Title: V-type proton ATPase subunit (ATP6V0D1) in Chlorocebus sabaeus [A0A0D9QV75]

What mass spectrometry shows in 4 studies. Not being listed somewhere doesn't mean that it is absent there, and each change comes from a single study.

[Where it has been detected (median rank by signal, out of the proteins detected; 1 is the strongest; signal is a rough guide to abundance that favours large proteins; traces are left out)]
COS-7 cells — #1500 of 7900 (1 study)
Vero E6 cells (Chlorocebus sabaeus with Severe acute respiratory syndrome coronavirus 2) — #1400 of 4400 (3 studies, 1400 to 2100)
Vero E6 cells — #2200 of 5100 (2 studies, 1900 to 2500)